Ppp1r3g, Protein phosphatase 1 regulatory subunit 3G in Mus musculus

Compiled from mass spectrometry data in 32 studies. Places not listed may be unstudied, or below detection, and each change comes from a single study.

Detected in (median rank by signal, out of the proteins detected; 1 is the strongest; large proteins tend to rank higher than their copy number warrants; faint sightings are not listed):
- astrocytes	rank 1800 of 6200 (1 study)
- dentate gyrus	rank 1800 of 4700 (1 study)
- nucleus pulposus	rank 1800 of 4300 (1 study)
- cortex	rank 2400 of 6700 (1 study)
- mast cells	rank 2600 of 6600 (1 study)
- nucleus accumbens	rank 2600 of 5400 (1 study)
- hippocampus	rank 3400 of 6200 (4 studies, 2200 to 4400)
- cerebral cortex	rank 3900 of 6700 (6 studies, 1800 to 5000)
- liver	rank 4400 of 6500 (5 studies, 1800 to 4600)
- striatum	rank 5500 of 8800 (1 study)
- thalamus	rank 5800 of 8800 (1 study)
- brain	rank 6000 of 9400 (3 studies, 2700 to 6500)

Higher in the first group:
- treadmill exercise training vs sedentary, both on a high-fat diet [liver of mice]: 2.5-fold (n=8)
- IL-4 vs untreated [cultured primary mouse mast cells]: 2.2-fold (n=4)
- IgE and IL-4 vs untreated [cultured primary mouse mast cells]: 2.6-fold (n=4)
- IL-4 and IL-33 vs untreated [cultured primary mouse mast cells]: 2-fold (n=4)
- IgE, IL-4 and IL-33 vs untreated [cultured primary mouse mast cells]: 2.2-fold (n=4)
- hypoxia vs normoxia, wild type [murine T cells]: 3.2-fold (n=4)

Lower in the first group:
- Nrf2 knockout vs wild type [hippocampus of mice]: 1.5-fold (n=6)
- CGI-58 ASO vs control ASO, both on CDAHFD [liver of mice fed a choline-deficient, L-amino acid-defined, high-fat diet]: 2.3-fold (n=6)
- hepatocyte Tsc1 knockout vs wild type [livers of adult female mice after 24 h fasting]: 1.4-fold (n=4)
- hepatocyte Tsc1 knockout with RagA GTP vs wild type [livers of adult female mice after 24 h fasting]: 2.6-fold (n=4)
- IgE and IL-33 vs untreated [cultured primary mouse mast cells]: 1.7-fold (n=4)
- 24 h 2D culture of primary hepatocytes vs whole liver [primary hepatocytes isolated from liver of adult male C57BL/6NTac mice and 2D-cultured vs liver of adult male C57BL/6NTac mice]: quantified only in Liver (n=8)

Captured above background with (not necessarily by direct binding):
- astrocyte TurboID pull-down vs tdTomato control pull-down, both PBS-injected [streptavidin pull-downs of biotinylated proteins from cortex of adult mice with astrocyte-specific AAV expression]: 6.7-fold (n=3)
- astrocyte TurboID pull-down vs tdTomato control pull-down, both LPS-injected [streptavidin pull-downs of biotinylated proteins from cortex of adult mice with astrocyte-specific AAV expression]: 8.3-fold (n=3)

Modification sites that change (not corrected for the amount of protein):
- S156 phosphorylation (Q9CW07): long-acting glucagon analogue vs vehicle, chow diet [liver of mice]: 4.7-fold higher (n=4)